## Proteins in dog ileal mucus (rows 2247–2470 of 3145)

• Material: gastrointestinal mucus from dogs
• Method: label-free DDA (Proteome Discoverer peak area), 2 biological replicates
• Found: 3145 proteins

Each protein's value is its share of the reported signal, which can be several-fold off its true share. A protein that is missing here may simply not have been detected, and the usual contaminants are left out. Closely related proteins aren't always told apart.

| rank | gene name | protein | amount (ppm) | found in |
| --- | --- | --- | --- | --- |
| 2247 | VPS45 | Vacuolar protein sorting 45 homolog | 8.6 | 2/2 |
| 2248 | ANO8 | Anoctamin | 8.6 | 1/2 |
| 2249 | WASHC5 | WASH complex subunit 5 | 8.6 | 2/2 |
| 2250 | PTPN11 | Protein tyrosine phosphatase non-receptor type 11 | 8.6 | 2/2 |
| 2251 | TXNDC12 | Thioredoxin domain containing 12 | 8.5 | 2/2 |
| 2252 | ADRM1 | Oxysterol-binding protein | 8.5 | 1/2 |
| 2253 | BAG6 | BCL2 associated athanogene 6 | 8.5 | 2/2 |
| 2254 | ELMO1 | Engulfment and cell motility 1 | 8.5 | 2/2 |
| 2255 | GLA | Alpha-galactosidase | 8.5 | 2/2 |
| 2256 | ATL2 | Atlastin GTPase 2 | 8.4 | 2/2 |
| 2257 | LOC612644 | Cytochrome c oxidase subunit | 8.4 | 2/2 |
| 2258 | SH3KBP1 | SH3 domain containing kinase binding protein 1 | 8.4 | 2/2 |
| 2259 | ACTL6A | Actin like 6A | 8.4 | 2/2 |
| 2260 | APPL1 | Adaptor protein, phosphotyrosine interacting with PH domain and leucine zipper 1 | 8.4 | 2/2 |
| 2261 | GBF1 | Golgi brefeldin A resistant guanine nucleotide exchange factor 1 | 8.4 | 2/2 |
| 2262 | LARS2 | Leucyl-tRNA synthetase 2, mitochondrial | 8.4 | 1/2 |
| 2263 | PGM3 | Phosphoglucomutase 3 | 8.4 | 2/2 |
| 2264 | CD58 | Uncharacterized protein | 8.4 | 2/2 |
| 2265 | M6PR | Mannose-6-phosphate receptor, cation dependent | 8.4 | 2/2 |
| 2266 | CLPX | Caseinolytic mitochondrial matrix peptidase chaperone subunit | 8.3 | 2/2 |
| 2267 | SYMPK | Symplekin | 8.3 | 1/2 |
| 2268 | COPS4 | COP9 signalosome subunit 4 | 8.3 | 1/2 |
| 2269 | CORO1C | Coronin | 8.3 | 2/2 |
| 2270 | COMMD7 | COMM domain containing 7 | 8.3 | 2/2 |
| 2271 | PARP4 |  | 8.3 | 2/2 |
| 2272 | TRIP12 | Thyroid hormone receptor interactor 12 | 8.3 | 2/2 |
| 2273 | STK38L | Non-specific serine/threonine protein kinase | 8.3 | 1/2 |
| 2274 | TBCA | Tubulin-specific chaperone A | 8.3 | 1/2 |
| 2275 | VPS37B | VPS37B subunit of ESCRT-I | 8.2 | 1/2 |
| 2276 | SLC35A2 | Mitochondrial import inner membrane translocase subunit TIM17 | 8.2 | 2/2 |
| 2277 | FNDC3A | Fibronectin type III domain containing 3A | 8.2 | 2/2 |
| 2278 | RP2 | Protein XRP2 | 8.2 | 1/2 |
| 2279 | APOE | Apolipoprotein E | 8.2 | 2/2 |
| 2280 | MCEE | Methylmalonyl-CoA epimerase | 8.2 | 2/2 |
| 2281 | ACACB | Acetyl-CoA carboxylase beta | 8.2 | 2/2 |
| 2282 | GOLM1 | Golgi membrane protein 1 | 8.2 | 1/2 |
| 2283 | TMEM87A | Transmembrane protein 87A | 8.1 | 2/2 |
| 2284 | ANO6 | Anoctamin | 8.1 | 2/2 |
| 2285 | SMARCA4 | SWI/SNF related, matrix associated, actin dependent regulator of chromatin, subfamily a, member 4 | 8.1 | 2/2 |
| 2286 | SLC7A8 | Uncharacterized protein | 8.1 | 1/2 |
| 2287 | TMCO1 | Calcium load-activated calcium channel | 8.1 | 2/2 |
| 2288 | ACP1 | Acid phosphatase 1 | 8.1 | 2/2 |
| 2289 | LOC477508 | Uncharacterized protein | 8 | 1/2 |
| 2290 | OSBPL1A | Oxysterol-binding protein | 8 | 1/2 |
| 2291 | RABAC1 | PRA1 family protein | 8 | 1/2 |
| 2292 | PORCN | Porcupine O-acyltransferase | 8 | 1/2 |
| 2293 | KCNH7 | Potassium voltage-gated channel subfamily H member 7 | 8 | 2/2 |
| 2294 | A0A5F4CFV9 | PX domain-containing protein | 8 | 2/2 |
| 2295 | EML6 | EMAP like 6 | 8 | 2/2 |
| 2296 | PDE3A | Phosphodiesterase | 8 | 2/2 |
| 2297 | ERBB2 | Receptor protein-tyrosine kinase | 8 | 2/2 |
| 2298 | CSTF3 | Cleavage stimulation factor subunit 3 | 8 | 1/2 |
| 2299 | COQ6 | Ubiquinone biosynthesis monooxygenase COQ6, mitochondrial | 8 | 2/2 |
| 2300 | CEACAM18 | Carcinoembryonic antigen related cell adhesion molecule 18 | 8 | 2/2 |
| 2301 | SLC51B | Solute carrier family 51 beta subunit | 8 | 1/2 |
| 2302 | LCLAT1 | Lysocardiolipin acyltransferase 1 | 8 | 2/2 |
| 2303 | PDE9A | Phosphodiesterase | 7.9 | 1/2 |
| 2304 | OSBPL10 | Oxysterol-binding protein | 7.9 | 2/2 |
| 2305 | OSBPL11 | Oxysterol-binding protein | 7.9 | 2/2 |
| 2306 | CUL5 | Cullin 5 | 7.9 | 2/2 |
| 2307 | DAO | D-amino acid oxidase | 7.9 | 2/2 |
| 2308 | PDE12 | Phosphodiesterase 12 | 7.9 | 2/2 |
| 2309 | SLK | STE20 like kinase | 7.9 | 1/2 |
| 2310 | SPHK2 | Sphingosine kinase 2 | 7.9 | 2/2 |
| 2311 | VBP1 | Prefoldin subunit 3 | 7.9 | 2/2 |
| 2312 | PPP3CC | Serine/threonine-protein phosphatase | 7.9 | 1/2 |
| 2313 | PRPSAP1 | Phosphoribosyl pyrophosphate synthetase associated protein 1 | 7.9 | 1/2 |
| 2314 | BCL2L13 | BCL2 like 13 | 7.9 | 2/2 |
| 2315 | FXR1 | FMR1 autosomal homolog 1 | 7.8 | 2/2 |
| 2316 | PSEN1 | Presenilin | 7.8 | 1/2 |
| 2317 | SKP1 | S-phase kinase associated protein 1 | 7.8 | 2/2 |
| 2318 | SETD3 | Protein-histidine N-methyltransferase | 7.8 | 2/2 |
| 2319 | NENF | Neudesin neurotrophic factor | 7.7 | 2/2 |
| 2320 | DENND10 | Family with sequence similarity 45 member A | 7.7 | 2/2 |
| 2321 | MRPL24 | Mitochondrial ribosomal protein L24 | 7.7 | 2/2 |
| 2322 | DNAJB12 | DnaJ heat shock protein family (Hsp40) member B12 | 7.7 | 1/2 |
| 2323 | MYADM | Uncharacterized protein | 7.7 | 1/2 |
| 2324 | FRYL | FRY like transcription coactivator | 7.7 | 2/2 |
| 2325 | LRRC47 | Leucine rich repeat containing 47 | 7.7 | 2/2 |
| 2326 | MRPL14 | Mitochondrial ribosomal protein L14 | 7.7 | 2/2 |
| 2327 | HSPA4L | Heat shock protein family A (Hsp70) member 4 like | 7.7 | 2/2 |
| 2328 | ELMO3 | Engulfment and cell motility 3 | 7.6 | 1/2 |
| 2329 | KRTCAP3 | Keratinocyte associated protein 3 | 7.6 | 1/2 |
| 2330 | PSPC1 | Paraspeckle component 1 | 7.6 | 2/2 |
| 2331 | DYNC1I2 | Dynein cytoplasmic 1 intermediate chain 2 | 7.6 | 1/2 |
| 2332 | FMO4 | Dimethylaniline monooxygenase | 7.6 | 2/2 |
| 2333 | UBR4 | Ubiquitin protein ligase E3 component n-recognin 4 | 7.6 | 2/2 |
| 2334 | PPP5C | Serine/threonine-protein phosphatase | 7.6 | 2/2 |
| 2335 | HCFC1 | Host cell factor C1 | 7.6 | 2/2 |
| 2336 | A0A5F4BV60 | Peptidyl-prolyl cis-trans isomerase | 7.5 | 2/2 |
| 2337 | MVK | Mevalonate kinase | 7.5 | 1/2 |
| 2338 | UBLCP1 | Ubiquitin like domain containing CTD phosphatase 1 | 7.5 | 2/2 |
| 2339 | ABHD11 | Abhydrolase domain containing 11 | 7.5 | 1/2 |
| 2340 | ERAP2 | Aminopeptidase | 7.4 | 2/2 |
| 2341 | PPP2R5E | Serine/threonine-protein phosphatase 2A 56 kDa regulatory subunit | 7.4 | 2/2 |
| 2342 | TM9SF1 | Transmembrane 9 superfamily member | 7.4 | 2/2 |
| 2343 | PGAM5 | PGAM family member 5, mitochondrial serine/threonine protein phosphatase | 7.4 | 1/2 |
| 2344 | RBM14 | RNA binding motif protein 14 | 7.4 | 2/2 |
| 2345 | DDX21 | DExD-box helicase 21 | 7.3 | 1/2 |
| 2346 | RNF20 | E3 ubiquitin protein ligase | 7.3 | 2/2 |
| 2347 | BSPRY | B-box and SPRY domain containing | 7.3 | 1/2 |
| 2348 | SLC5A11 | Solute carrier family 5 member 11 | 7.3 | 1/2 |
| 2349 | SOAT2 | O-acyltransferase | 7.3 | 1/2 |
| 2350 | PSMG2 | Proteasome assembly chaperone 2 | 7.3 | 1/2 |
| 2351 | CHMP6 | Charged multivesicular body protein 6 | 7.3 | 1/2 |
| 2352 | METTL7A | Methyltransferase like 7A | 7.3 | 2/2 |
| 2353 | NAP1L1 | Nucleosome assembly protein 1 like 1 | 7.2 | 2/2 |
| 2354 | HIKESHI | Heat shock protein nuclear import factor hikeshi | 7.2 | 1/2 |
| 2355 | UFL1 | UFM1 specific ligase 1 | 7.2 | 2/2 |
| 2356 | IFIT1 | Interferon induced protein with tetratricopeptide repeats 1 | 7.2 | 1/2 |
| 2357 | MRPS36 | Mitochondrial ribosomal protein S36 | 7.2 | 1/2 |
| 2358 | PPP4R3A | Protein phosphatase 4 regulatory subunit 3A | 7.2 | 1/2 |
| 2359 | PDE2A | Phosphodiesterase | 7.2 | 2/2 |
| 2360 | ATP2B2 | Calcium-transporting ATPase | 7.1 | 2/2 |
| 2361 | GPLD1 | Glycosylphosphatidylinositol specific phospholipase D1 | 7.1 | 2/2 |
| 2362 | COPS7A | COP9 signalosome subunit 7A | 7.1 | 2/2 |
| 2363 | ABCB7 | ATP binding cassette subfamily B member 7 | 7.1 | 1/2 |
| 2364 | A0A5F4DCY9 | Ig-like domain-containing protein | 7.1 | 1/2 |
| 2365 | PGM2L1 | Phosphoglucomutase 2 like 1 | 7.1 | 1/2 |
| 2366 | VAMP5 | Vesicle associated membrane protein 5 | 7.1 | 1/2 |
| 2367 | SNX27 | Sorting nexin 27 | 7.1 | 2/2 |
| 2368 | SLC4A7 | Anion exchange protein | 7.1 | 2/2 |
| 2369 | GTF2B | General transcription factor IIB | 7.1 | 2/2 |
| 2370 | ARHGEF6 | Rac/Cdc42 guanine nucleotide exchange factor 6 | 7.1 | 1/2 |
| 2371 | EIF3H | Eukaryotic translation initiation factor 3 subunit H | 7.1 | 2/2 |
| 2372 | MRPL46 | Mitochondrial ribosomal protein L46 | 7.1 | 1/2 |
| 2373 | NAA16 | N(alpha)-acetyltransferase 16, NatA auxiliary subunit | 7 | 1/2 |
| 2374 | RAB3GAP1 | RAB3 GTPase activating protein catalytic subunit 1 | 7 | 1/2 |
| 2375 | STRBP | Spermatid perinuclear RNA binding protein | 7 | 2/2 |
| 2376 | NELFCD | Negative elongation factor complex member C/D | 7 | 1/2 |
| 2377 | LXN | Latexin | 7 | 2/2 |
| 2378 | TMEM41B | Transmembrane protein 41B | 7 | 2/2 |
| 2379 | USP39 | Ubiquitin specific peptidase 39 | 7 | 2/2 |
| 2380 | J9NTK7 | V-type proton ATPase subunit G | 7 | 1/2 |
| 2381 | AGPAT4 | 1-acylglycerol-3-phosphate O-acyltransferase 4 | 6.9 | 2/2 |
| 2382 | ABCB10 | ATP binding cassette subfamily B member 10 | 6.9 | 1/2 |
| 2383 | MC5R | mRNA cap guanine-N7 methyltransferase | 6.9 | 2/2 |
| 2384 | EPS15L1 | Epidermal growth factor receptor pathway substrate 15 like 1 | 6.9 | 2/2 |
| 2385 | SCRN2 | Secernin 2 | 6.9 | 2/2 |
| 2386 | CLUH | Clustered mitochondria protein homolog | 6.9 | 2/2 |
| 2387 | CHDH | Choline dehydrogenase | 6.8 | 2/2 |
| 2388 | ACACA | Acetyl-CoA carboxylase alpha | 6.8 | 2/2 |
| 2389 | SFTPD | Surfactant protein D | 6.8 | 2/2 |
| 2390 | CLMN | Calmin | 6.8 | 1/2 |
| 2391 | NUP54 | Nucleoporin 54 | 6.8 | 2/2 |
| 2392 | CTBP1 | C-terminal binding protein 1 | 6.8 | 2/2 |
| 2393 | CPSF1 | Cleavage and polyadenylation specific factor 1 | 6.8 | 2/2 |
| 2394 | FNBP1L | Formin binding protein 1 like | 6.8 | 2/2 |
| 2395 | EMC10 | ER membrane protein complex subunit 10 | 6.7 | 1/2 |
| 2396 | DHCR7 | 7-dehydrocholesterol reductase | 6.7 | 2/2 |
| 2397 | SIDT2 | SID1 transmembrane family member 2 | 6.7 | 1/2 |
| 2398 | E2RTI9 | ACB domain-containing protein | 6.7 | 1/2 |
| 2399 | GALNS | N-acetylgalactosamine-6-sulfatase | 6.7 | 1/2 |
| 2400 | C15H1orf50 | Chromosome 15 C1orf50 homolog | 6.7 | 1/2 |
| 2401 | A0A5F4C4S8 | Gp_dh_C domain-containing protein | 6.7 | 2/2 |
| 2402 | VPS13D | Vacuolar protein sorting 13 homolog D | 6.7 | 1/2 |
| 2403 | NHP2 | Ribonucloprotein | 6.7 | 1/2 |
| 2404 | MCFD2 | Multiple coagulation factor deficiency 2 | 6.6 | 1/2 |
| 2405 | THOC6 | THO complex 6 | 6.6 | 1/2 |
| 2406 | DHX36 | DEAH-box helicase 36 | 6.6 | 2/2 |
| 2407 | RETSAT | Retinol saturase | 6.6 | 2/2 |
| 2408 | MB21D2 | Mab-21 domain containing 2 | 6.6 | 2/2 |
| 2409 | HTRA2 | PDZ domain-containing protein | 6.6 | 1/2 |
| 2410 | TOR1B | Torsin | 6.6 | 1/2 |
| 2411 | SART3 | Spliceosome associated factor 3, U4/U6 recycling protein | 6.6 | 1/2 |
| 2412 | SUOX | Sulfite oxidase | 6.6 | 1/2 |
| 2413 | EPN1 | Epsin 1 | 6.6 | 1/2 |
| 2414 | SLC9A3 | Sodium/hydrogen exchanger | 6.6 | 2/2 |
| 2415 | WTAP | WT1 associated protein | 6.6 | 2/2 |
| 2416 | EDEM3 | alpha-1,2-Mannosidase | 6.6 | 2/2 |
| 2417 | DDX58 | DExD/H-box helicase 58 | 6.6 | 2/2 |
| 2418 | PDHX | Dihydrolipoamide acetyltransferase component of pyruvate dehydrogenase complex | 6.6 | 1/2 |
| 2419 | UBA5 | Ubiquitin like modifier activating enzyme 5 | 6.6 | 1/2 |
| 2420 | PSME3 | Proteasome activator subunit 3 | 6.6 | 1/2 |
| 2421 | NECTIN2 | Nectin cell adhesion molecule 2 | 6.5 | 2/2 |
| 2422 | MRPL23 | Uncharacterized protein | 6.5 | 1/2 |
| 2423 | TMEM165 | Transmembrane protein 165 | 6.5 | 2/2 |
| 2424 | RAB3GAP2 | RAB3 GTPase activating non-catalytic protein subunit 2 | 6.5 | 2/2 |
| 2425 | FARSA | Phenylalanyl-tRNA synthetase subunit alpha | 6.5 | 2/2 |
| 2426 | MON2 | MON2 homolog, regulator of endosome-to-Golgi trafficking | 6.5 | 2/2 |
| 2427 | COG6 | Conserved oligomeric Golgi complex subunit 6 | 6.5 | 1/2 |
| 2428 | HEXA | Uncharacterized protein | 6.5 | 2/2 |
| 2429 | MARK2 | Non-specific serine/threonine protein kinase | 6.5 | 2/2 |
| 2430 | KIAA2013 |  | 6.5 | 1/2 |
| 2431 | ADAR | Adenosine deaminase RNA specific | 6.5 | 1/2 |
| 2432 | E2RBJ6 | Uncharacterized protein | 6.4 | 1/2 |
| 2433 | VPS11 | Vacuolar protein sorting-associated protein 11 homolog | 6.4 | 2/2 |
| 2434 | A0A5F4D709 | Galectin | 6.4 | 2/2 |
| 2435 | DLG1 | Discs large MAGUK scaffold protein 1 | 6.4 | 2/2 |
| 2436 | NUP107 | Nuclear pore complex protein | 6.4 | 1/2 |
| 2437 | DAPK3 | Death associated protein kinase 3 | 6.4 | 1/2 |
| 2438 | MYD88 | Myeloid differentiation primary response protein MyD88 | 6.3 | 1/2 |
| 2439 | COL17A1 | Collagen type XVII alpha 1 chain | 6.3 | 1/2 |
| 2440 | LANCL1 | LanC like 1 | 6.3 | 2/2 |
| 2441 | TXNIP | Thioredoxin interacting protein | 6.3 | 2/2 |
| 2442 | PITRM1 | Pitrilysin metallopeptidase 1 | 6.3 | 2/2 |
| 2443 | NUDT1 | 7,8-dihydro-8-oxoguanine triphosphatase | 6.3 | 2/2 |
| 2444 | LAMP2 | Lysosomal associated membrane protein 2 | 6.3 | 1/2 |
| 2445 | SARS2 | AA_TRNA_LIGASE_II domain-containing protein | 6.3 | 2/2 |
| 2446 | F1PFB6 | Rap-GAP domain-containing protein | 6.3 | 2/2 |
| 2447 | BROX | BRO1 domain and CAAX motif containing | 6.2 | 2/2 |
| 2448 | LRG1 | Leucine rich alpha-2-glycoprotein 1 | 6.2 | 1/2 |
| 2449 | SNAP29 | Synaptosome associated protein 29 | 6.2 | 1/2 |
| 2450 | DAP3 | Death associated protein 3 | 6.2 | 1/2 |
| 2451 | OSGEP | Probable tRNA N6-adenosine threonylcarbamoyltransferase | 6.1 | 1/2 |
| 2452 | EMC7 | ER membrane protein complex subunit 7 | 6.1 | 2/2 |
| 2453 | HDHD5 | Haloacid dehalogenase like hydrolase domain containing 5 | 6.1 | 1/2 |
| 2454 | PIGU | Phosphatidylinositol glycan anchor biosynthesis class U | 6.1 | 1/2 |
| 2455 | SLC25A21 | Solute carrier family 25 member 21 | 6.1 | 2/2 |
| 2456 | HTT | Huntingtin | 6.1 | 1/2 |
| 2457 | GOLGB1 | Golgin B1 | 6.1 | 2/2 |
| 2458 | FER1L6 | Fer-1 like family member 6 | 6 | 2/2 |
| 2459 | RPL22L1 | Ribosomal protein L22 like 1 | 6 | 1/2 |
| 2460 | TFAM | Transcription factor A, mitochondrial | 6 | 1/2 |
| 2461 | PLRG1 | Pleiotropic regulator 1 | 6 | 2/2 |
| 2462 | DCTN3 | Dynactin subunit 3 | 6 | 1/2 |
| 2463 | NDUFA3 | Uncharacterized protein | 6 | 1/2 |
| 2464 | TBCD | Tubulin folding cofactor D | 6 | 2/2 |
| 2465 | DDC | Dopa decarboxylase | 5.9 | 1/2 |
| 2466 | PSIP1 | PC4 and SFRS1 interacting protein 1 | 5.9 | 2/2 |
| 2467 | MRPL45 | Tim44 domain-containing protein | 5.9 | 1/2 |
| 2468 | SLC22A13 | Solute carrier family 22 member 13 | 5.9 | 1/2 |
| 2469 | ACAD8 | Acyl-CoA dehydrogenase family member 8 | 5.9 | 2/2 |
| 2470 | PLCD1 | Phosphoinositide phospholipase C | 5.9 | 1/2 |